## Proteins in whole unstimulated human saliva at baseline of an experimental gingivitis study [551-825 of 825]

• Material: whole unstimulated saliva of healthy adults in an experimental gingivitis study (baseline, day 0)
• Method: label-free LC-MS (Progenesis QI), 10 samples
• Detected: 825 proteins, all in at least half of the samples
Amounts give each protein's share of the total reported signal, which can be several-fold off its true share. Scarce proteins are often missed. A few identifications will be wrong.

symbol	name	abundance (ppm)	seen in
GGCT	Gamma-glutamylcyclotransferase	9.6	10/10
SERPINF1	Pigment epithelium-derived factor	9.6	10/10
COL6A1	Collagen alpha-1(VI) chain	9.6	10/10
SCGB1D1	Secretoglobin family 1D member 1	9.4	10/10
H3-3A	Histone H3.3	9.3	10/10
YWHAQ	14-3-3 protein theta	9.2	10/10
PSMB8	Proteasome subunit beta type-8	9	10/10
CNDP2	Cytosolic non-specific dipeptidase	8.8	10/10
SFRP1	Secreted frizzled-related protein 1	8.8	10/10
C11orf54	Ester hydrolase C11orf54	8.8	10/10
BST1	ADP-ribosyl cyclase/cyclic ADP-ribose hydrolase 2	8.8	10/10
SERPINA6	Corticosteroid-binding globulin	8.7	10/10
LAMP1	Lysosome-associated membrane glycoprotein 1	8.7	10/10
NAGLU	Alpha-N-acetylglucosaminidase	8.6	10/10
VASP	Vasodilator-stimulated phosphoprotein	8.5	10/10
ECH1	Delta(3,5)-Delta(2,4)-dienoyl-CoA isomerase, mitochondrial	8.5	10/10
ME1	NADP-dependent malic enzyme	8.3	10/10
NACA	Nascent polypeptide-associated complex subunit alpha, muscle-specific form	8.2	10/10
HMGB1/HMGB1P1	High mobility group protein B1	7.9	10/10
GRHPR	Glyoxylate reductase/hydroxypyruvate reductase	7.9	10/10
NME1	Nucleoside diphosphate kinase A	7.9	10/10
FSCN1	Fascin	7.9	10/10
GNB2/GNB4	Guanine nucleotide-binding protein G(I)/G(S)/G(T) subunit beta-2	7.9	10/10
PSMB1	Proteasome subunit beta type-1	7.6	10/10
CYBB	NADPH oxidase 2	7.5	10/10
CD177	CD177 antigen	7.5	10/10
SOD3	Extracellular superoxide dismutase [Cu-Zn]	7.4	10/10
FCGR3B	Low affinity immunoglobulin gamma Fc region receptor III-B	7.2	10/10
AFM	Afamin	7	10/10
MSRA	Mitochondrial peptide methionine sulfoxide reductase	7	10/10
HSPD1	60 kDa heat shock protein, mitochondrial	6.7	10/10
HDGF	Hepatoma-derived growth factor	6.7	10/10
H1-3	Histone H1.3	6.6	10/10
EHD1/EHD3/EHD2	EH domain-containing protein 1	6.6	10/10
DLD	Dihydrolipoyl dehydrogenase, mitochondrial	6.6	10/10
BTD	Biotinidase	6.6	10/10
F2	Prothrombin	6.6	10/10
NUDT5	ADP-sugar pyrophosphatase	6.6	10/10
BLVRA	Biliverdin reductase A	6.5	10/10
GBE1	1,4-alpha-glucan-branching enzyme	6.5	10/10
IGHD	Immunoglobulin heavy constant delta	6.5	10/10
PGLYRP2	N-acetylmuramoyl-L-alanine amidase	6.5	10/10
PTPN6	Tyrosine-protein phosphatase non-receptor type 6	6.4	10/10
TPM4/TPM2	Tropomyosin alpha-4 chain	6.4	10/10
PSCA	Prostate stem cell antigen	6.3	9/10
PYCARD	Apoptosis-associated speck-like protein containing a CARD	6.3	10/10
TUBB4B	Tubulin beta-4B chain	6.2	10/10
GNB1/GNB3	Guanine nucleotide-binding protein G(I)/G(S)/G(T) subunit beta-1	6.1	10/10
HYOU1	Hypoxia up-regulated protein 1	6	10/10
DYNLL2/DYNLL1	Dynein light chain 2, cytoplasmic	5.9	10/10
KLK8	Kallikrein-8	5.9	10/10
RBMXL1/RBMXL2/RBMX/…	RNA binding motif protein, X-linked-like-1	5.8	10/10
OPRPN	Opiorphin prepropeptide	5.8	10/10
CMPK1	UMP-CMP kinase	5.7	10/10
PSME2	Proteasome activator complex subunit 2	5.7	10/10
OLFM4	Olfactomedin-4	5.7	10/10
HNRNPK	Heterogeneous nuclear ribonucleoprotein K	5.7	10/10
GYG1	Glycogenin-1	5.7	10/10
HEXA	Beta-hexosaminidase subunit alpha	5.6	10/10
PSMA7/PSMA8	Proteasome subunit alpha type-7	5.6	10/10
C6	Complement component C6	5.6	10/10
ATP5F1B	ATP synthase F(1) complex subunit beta, mitochondrial	5.6	10/10
APOD	Apolipoprotein D	5.5	10/10
SERPINB6	Serpin B6	5.5	10/10
PTBP1	Polypyrimidine tract-binding protein 1	5.4	10/10
SNCG	Gamma-synuclein	5.4	10/10
GAPDHS	Glyceraldehyde-3-phosphate dehydrogenase, testis-specific	5.4	10/10
APEH	Acylamino-acid-releasing enzyme	5.4	10/10
YWHAH	14-3-3 protein eta	5.4	10/10
TPD52	Tumor protein D52	5.4	10/10
DPP7	Dipeptidyl peptidase 2	5.3	10/10
APRT	Adenine phosphoribosyltransferase	5.3	10/10
ENO2	Gamma-enolase	5.2	10/10
ANXA8/ANXA8L1	Annexin A8	5.2	10/10
B4GALT1/B4GALT5	Beta-1,4-galactosyltransferase 1	5.2	10/10
PRDX3	Thioredoxin-dependent peroxide reductase, mitochondrial	5.2	10/10
SDF4	45 kDa calcium-binding protein	5.2	10/10
PAFAH1B1	Platelet-activating factor acetylhydrolase IB subunit beta	5.1	10/10
UGDH	UDP-glucose 6-dehydrogenase	5.1	10/10
NCF1/NCF1B/NCF1C	Neutrophil cytosol factor 1	5.1	10/10
CLEC3B	Tetranectin	5	10/10
NCF2	Neutrophil cytosol factor 2	4.9	10/10
FERMT3	Fermitin family homolog 3	4.9	10/10
MUC21	Mucin-21	4.9	10/10
HPRT1	Hypoxanthine-guanine phosphoribosyltransferase	4.9	10/10
PREP	Prolyl endopeptidase	4.8	10/10
FCGR3A	Low affinity immunoglobulin gamma Fc region receptor III-A	4.8	10/10
HSP90B1/HSP90B2P	Endoplasmin	4.8	10/10
WARS1	Tryptophan--tRNA ligase, cytoplasmic	4.7	10/10
CCT8	T-complex protein 1 subunit theta	4.7	10/10
IMPA1	Inositol monophosphatase 1	4.5	10/10
PRCP	Lysosomal Pro-X carboxypeptidase	4.5	10/10
ADPRS	ADP-ribosylhydrolase ARH3	4.5	10/10
RAB14	Ras-related protein Rab-14	4.4	10/10
FMOD	Fibromodulin	4.4	10/10
RAB5B/RAB5A/RAB5C	Ras-related protein Rab-5B	4.4	10/10
SERPING1	Plasma protease C1 inhibitor	4.3	10/10
RAB27A	Ras-related protein Rab-27A	4.3	10/10
FLG	Filaggrin	4.3	10/10
PLBD1	Phospholipase B-like 1	4.3	10/10
GLO1	Lactoylglutathione lyase	4.3	10/10
GMFG/GMFB	Glia maturation factor gamma	4.3	10/10
PRDX4	Peroxiredoxin-4	4.3	10/10
ADK	Adenosine kinase	4.2	10/10
ERAP1	Endoplasmic reticulum aminopeptidase 1	4.2	10/10
TSN	Translin	4.2	10/10
HTRA1	Serine protease HTRA1	4.2	10/10
PPL	Periplakin	4.1	10/10
VSIG10L	V-set and immunoglobulin domain-containing protein 10-like	4.1	10/10
HCLS1	Hematopoietic lineage cell-specific protein	4.1	10/10
NIBAN2	Protein Niban 2	4	10/10
DCD	Dermcidin	3.9	10/10
ALDH7A1	Alpha-aminoadipic semialdehyde dehydrogenase	3.9	10/10
DNAJB1	DnaJ homolog subfamily B member 1	3.9	10/10
LY6D	Lymphocyte antigen 6D	3.9	10/10
FSTL1	Follistatin-related protein 1	3.8	10/10
HNRNPH2/HNRNPH1	Heterogeneous nuclear ribonucleoprotein H2	3.7	10/10
STX7	Syntaxin-7	3.7	10/10
MARCKS	Myristoylated alanine-rich C-kinase substrate	3.7	10/10
KRT17	Keratin, type I cytoskeletal 17	3.7	10/10
KRT5/KRT75/KRT79/…	Keratin, type II cytoskeletal 5	3.6	10/10
UBE2K	Ubiquitin-conjugating enzyme E2 K	3.6	10/10
GBP6	Guanylate-binding protein 6	3.6	10/10
RHOG	Rho-related GTP-binding protein RhoG	3.5	10/10
MUC5AC	Mucin-5AC	3.5	10/10
FCN1	Ficolin-1	3.5	10/10
PYGB	Glycogen phosphorylase, brain form	3.4	10/10
DSP	Desmoplakin	3.4	10/10
C7	Complement component C7	3.4	10/10
FDCSP	Follicular dendritic cell secreted peptide	3.3	10/10
IGKV1-39	Immunoglobulin kappa variable 1-39	3.3	10/10
PITPNB	Phosphatidylinositol transfer protein beta isoform	3.2	10/10
LASP1	LIM and SH3 domain protein 1	3.2	10/10
H2AZ2	Histone H2A.V	3.2	10/10
PSMB4	Proteasome subunit beta type-4	3.1	10/10
MPST	3-mercaptopyruvate sulfurtransferase	3.1	10/10
PPP1R7	Protein phosphatase 1 regulatory subunit 7	3.1	10/10
COX6B1	Cytochrome c oxidase subunit 6B1	3	10/10
TMPRSS11B	Transmembrane protease serine 11B	3	10/10
KLK7	Kallikrein-7	3	10/10
ERP44	Endoplasmic reticulum resident protein 44	2.9	10/10
GNAS	Guanine nucleotide-binding protein G(s) subunit alpha isoforms XLas	2.9	10/10
APOB	Apolipoprotein B-100	2.8	10/10
SCP2	Sterol carrier protein 2	2.8	10/10
TARS1	Threonine--tRNA ligase 1, cytoplasmic	2.7	10/10
IGHV3-30	Immunoglobulin heavy variable 3-30	2.7	10/10
CXCL5	C-X-C motif chemokine 5	2.6	10/10
RARRES1	Retinoic acid receptor responder protein 1	2.6	10/10
PABPC1/PABPC4/PABPC1L/…	Polyadenylate-binding protein 1	2.6	10/10
AGR2	Anterior gradient protein 2 homolog	2.6	10/10
DPP4	Dipeptidyl peptidase 4	2.6	10/10
IGHV2-70	Immunoglobulin heavy variable 2-70	2.5	10/10
LMNA	Prelamin-A/C	2.5	9/10
PSMA4	Proteasome subunit alpha type-4	2.4	10/10
EEF1D	Elongation factor 1-delta	2.4	10/10
CPA4	Carboxypeptidase A4	2.4	10/10
FBP1/FBP2	Fructose-1,6-bisphosphatase 1	2.3	10/10
CEACAM8	Cell adhesion molecule CEACAM8	2.3	10/10
TP53I3	Quinone oxidoreductase PIG3	2.3	9/10
PPP2R1A	Serine/threonine-protein phosphatase 2A 65 kDa regulatory subunit A alpha isoform	2.3	10/10
AK3	GTP:AMP phosphotransferase AK3, mitochondrial	2.3	10/10
CEBPB	CCAAT/enhancer-binding protein beta	2.2	10/10
CNN2	Calponin-2	2.2	10/10
C5	Complement C5	2.2	10/10
LMNB1	Lamin-B1	2	10/10
ATP5F1A	ATP synthase F(1) complex subunit alpha, mitochondrial	2	10/10
DDAH2/DDAH1	Putative hydrolase DDAH2	2	10/10
ATOX1	Copper transport protein ATOX1	2	10/10
NCF4	Neutrophil cytosol factor 4	1.9	9/10
FGFR3/CDK14/LCK/…	Fibroblast growth factor receptor 3	1.9	8/10
ACP3	Prostatic acid phosphatase	1.9	10/10
ADAM9	Disintegrin and metalloproteinase domain-containing protein 9	1.9	10/10
CASP14	Caspase-14	1.9	10/10
HNRNPA1/HNRNPA1L2	Heterogeneous nuclear ribonucleoprotein A1	1.9	10/10
RAB8B	Ras-related protein Rab-8B	1.9	10/10
CFI	Complement factor I	1.8	10/10
IMPA2	Inositol monophosphatase 2	1.8	10/10
SPTAN1	Spectrin alpha chain, non-erythrocytic 1	1.8	10/10
PPIC	Peptidyl-prolyl cis-trans isomerase C	1.8	10/10
EGF	Pro-epidermal growth factor	1.8	10/10
MACROH2A1/MACROH2A2	Core histone macro-H2A.1	1.7	10/10
CCT2	T-complex protein 1 subunit beta	1.7	10/10
HNRNPA2B1	Heterogeneous nuclear ribonucleoproteins A2/B1	1.7	10/10
HDHD2	Haloacid dehalogenase-like hydrolase domain-containing protein 2	1.6	10/10
PLA2G2A	Phospholipase A2, membrane associated	1.6	10/10
KPNB1	Importin subunit beta-1	1.6	9/10
PRKAR1A	cAMP-dependent protein kinase type I-alpha regulatory subunit	1.6	10/10
ECHS1	Enoyl-CoA hydratase, mitochondrial	1.5	10/10
ATIC	Bifunctional purine biosynthesis protein ATIC	1.5	9/10
CA2	Carbonic anhydrase 2	1.5	10/10
BPIFB3	BPI fold-containing family B member 3	1.4	10/10
IGHV3-13	Immunoglobulin heavy variable 3-13	1.4	10/10
ARHGAP1	Rho GTPase-activating protein 1	1.4	10/10
TXNDC5	Thioredoxin domain-containing protein 5	1.4	10/10
CORO1C	Coronin-1C	1.4	10/10
LHPP	Phospholysine phosphohistidine inorganic pyrophosphate phosphatase	1.4	10/10
DCXR	L-xylulose reductase	1.3	10/10
CBR3	Carbonyl reductase [NADPH] 3	1.3	10/10
STMN1/STMN2	Stathmin	1.3	10/10
OSTF1	Osteoclast-stimulating factor 1	1.3	10/10
APEX1	DNA repair nuclease/redox regulator APEX1	1.3	10/10
CTSH	Pro-cathepsin H	1.3	10/10
ALAD	Delta-aminolevulinic acid dehydratase	1.3	9/10
ETFA	Electron transfer flavoprotein subunit alpha, mitochondrial	1.2	10/10
RAB6A/RAB6B	Ras-related protein Rab-6A	1.2	10/10
APOE	Apolipoprotein E	1.2	10/10
MAPRE1	Microtubule-associated protein RP/EB family member 1	1.2	10/10
CPD	Carboxypeptidase D	1.2	10/10
GARS1	Glycine--tRNA ligase	1.2	10/10
FOLR3/FOLR2	Folate receptor gamma	1.2	10/10
CAPS	Calcyphosin	1.1	10/10
NANS	N-acetylneuraminate-9-phosphate synthase	1.1	10/10
CCL28	C-C motif chemokine 28	1.1	10/10
MYH11	Myosin-11	1.1	10/10
ATP6V1B1/ATP6V1B2	V-type proton ATPase subunit B, kidney isoform	1.1	10/10
C9	Complement component C9	1.1	10/10
ADH5	Alcohol dehydrogenase class-3	1	10/10
NSFL1C	NSFL1 cofactor p47	1	10/10
GGH	Gamma-glutamyl hydrolase	0.99	10/10
HK1	Hexokinase-1	0.94	8/10
MAPK1/MAPK3	Mitogen-activated protein kinase 1	0.94	10/10
PADI4	Protein-arginine deiminase type-4	0.93	6/10
MGLL	Monoglyceride lipase	0.91	10/10
C4BPA	C4b-binding protein alpha chain	0.91	8/10
PADI1/PADI2	Protein-arginine deiminase type-1	0.9	10/10
CAPN2	Calpain-2 catalytic subunit	0.89	10/10
PDIA4	Protein disulfide-isomerase A4	0.87	10/10
PZP	Pregnancy zone protein	0.87	10/10
SPTBN4	Spectrin beta chain, non-erythrocytic 4	0.86	10/10
ANXA5	Annexin A5	0.82	10/10
APOA4	Apolipoprotein A-IV	0.8	10/10
ANP32A	Acidic leucine-rich nuclear phosphoprotein 32 family member A	0.76	10/10
SCGB1D2	Secretoglobin family 1D member 2	0.69	7/10
IGFALS	Insulin-like growth factor-binding protein complex acid labile subunit	0.65	10/10
IGFBP7	Insulin-like growth factor-binding protein 7	0.58	9/10
SFTPA1	Pulmonary surfactant-associated protein A1	0.56	9/10
SERPINA7	Thyroxine-binding globulin	0.55	10/10
PFKL/PFKM/PFKP	ATP-dependent 6-phosphofructokinase, liver type	0.53	10/10
HSPA7	Putative heat shock 70 kDa protein 7	0.53	10/10
VNN2	Pantetheine hydrolase VNN2	0.49	10/10
ALDH1A3/ALDH1A2	Retinaldehyde dehydrogenase 3	0.49	10/10
IGFN1	Immunoglobulin-like and fibronectin type III domain-containing protein 1	0.48	7/10
MANF	Mesencephalic astrocyte-derived neurotrophic factor	0.45	9/10
SARS1	Serine--tRNA ligase, cytoplasmic	0.44	8/10
KRT19	Keratin, type I cytoskeletal 19	0.41	10/10
CBX3	Chromobox protein homolog 3	0.4	9/10
NAPA/NAPB	Alpha-soluble NSF attachment protein	0.39	10/10
ACLY	ATP-citrate synthase	0.38	8/10
HNRNPAB	Heterogeneous nuclear ribonucleoprotein A/B	0.35	5/10
ALDH3B1/ALDH3B2	Aldehyde dehydrogenase family 3 member B1	0.34	10/10
GBP1/GBP2	Guanylate-binding protein 1	0.33	8/10
HIBCH	3-hydroxyisobutyryl-CoA hydrolase, mitochondrial	0.32	9/10
KRT2	Keratin, type II cytoskeletal 2 epidermal	0.32	10/10
ILF3/STRBP	Interleukin enhancer-binding factor 3	0.3	9/10
RDX	Radixin	0.24	10/10
STXBP2	Syntaxin-binding protein 2	0.24	9/10
SQOR	Sulfide:quinone oxidoreductase, mitochondrial	0.23	7/10
AKR1B1	Aldo-keto reductase family 1 member B1	0.23	10/10
C2	Complement C2	0.21	9/10
GP2	Pancreatic secretory granule membrane major glycoprotein GP2	0.2	6/10
SFTPA2/SFTPA1	Pulmonary surfactant-associated protein A2	0.19	5/10
TXNRD1	Thioredoxin reductase 1, cytoplasmic	0.17	9/10
DDX39B/DDX39A	Spliceosome RNA helicase DDX39B	0.16	5/10
NADK	NAD kinase	0.16	6/10
VPS4B/FIGNL1/VPS4A	Vacuolar protein sorting-associated protein 4B	0.16	6/10
VPS35	Vacuolar protein sorting-associated protein 35	0.13	9/10
ENPP2	Autotaxin	0.088	9/10
CFHR1/CFHR5	Complement factor H-related protein 1	0.081	10/10
ISG15	Ubiquitin-like protein ISG15	0.048	6/10
FABP4	Fatty acid-binding protein, adipocyte	0.046	7/10
HNRNPF	Heterogeneous nuclear ribonucleoprotein F	0.023	5/10
IGHV1OR21-1	Putative V-set and immunoglobulin domain-containing-like protein IGHV1OR21-1	0.014	10/10
ACTBL2	Beta-actin-like protein 2	0.0022	10/10
ALDH2	Aldehyde dehydrogenase, mitochondrial	0.0021	10/10
SERPINB9/SERPINB8	Serpin B9	0.00089	6/10